**LDBPK_363950 (60S ribosomal protein L10a, putative) in Leishmania donovani [E9BUA3]**

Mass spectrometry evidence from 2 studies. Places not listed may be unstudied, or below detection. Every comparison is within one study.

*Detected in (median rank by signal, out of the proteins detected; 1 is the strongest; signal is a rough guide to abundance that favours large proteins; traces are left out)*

- cultured cells [#340 of 5800 (2 studies, 170 to 520)]

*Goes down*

- Leishmania donovani ornithine decarboxylase deletion (del-odc) promastigotes | 24 h putrescine starvation vs putrescine-supplemented 0 h | 1.4× (n=3)
- Leishmania donovani ornithine decarboxylase deletion (del-odc) promastigotes | 48 h putrescine starvation vs putrescine-supplemented 0 h | 2× (n=3)
- Leishmania donovani spermidine synthase deletion (del-spdsyn) promastigotes | 48 h spermidine starvation vs spermidine-supplemented 0 h | 1.3× (n=3)